Sus scrofa FAM210A Uncharacterized protein

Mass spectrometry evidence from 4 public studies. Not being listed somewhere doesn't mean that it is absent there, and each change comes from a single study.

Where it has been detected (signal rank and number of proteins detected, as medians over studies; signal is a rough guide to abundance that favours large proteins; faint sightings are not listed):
right atrium; rank 2300 of 5200 (1 study)
anterior pituitary cells; rank 2800 of 6400 (1 study)
caudate nucleus; rank 2700 of 5100 (1 study)
left atrium; rank 2800 of 5200 (1 study)
right ventricle; rank 2900 of 5000 (1 study)
left ventricle; rank 2900 of 5000 (1 study)
longissimus dorsi muscle; rank 3200 of 5100 (1 study)